## CELE_Y111B2A.2 (Mitochondrial cytochrome c oxidase subunit VIc/VIIs domain-containing protein), Caenorhabditis elegans

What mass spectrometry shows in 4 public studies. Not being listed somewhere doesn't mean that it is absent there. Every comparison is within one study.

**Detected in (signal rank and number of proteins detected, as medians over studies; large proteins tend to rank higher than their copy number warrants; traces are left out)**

gonad [#1400 of 2500 (1 study)]
whole body [#2500 of 5100 (2 studies, 1900 to 3000)]

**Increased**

whole L1 larvae of Caenorhabditis elegans lin-52(n771) mutants | UV-B (60 mJ/cm2, 6 h) vs mock treatment | 2-fold (n=5)
whole adult Caenorhabditis elegans worms fed E. coli HT115 | adult day 12 vs adult day 2, both control RNAi | 1.8-fold (n=5)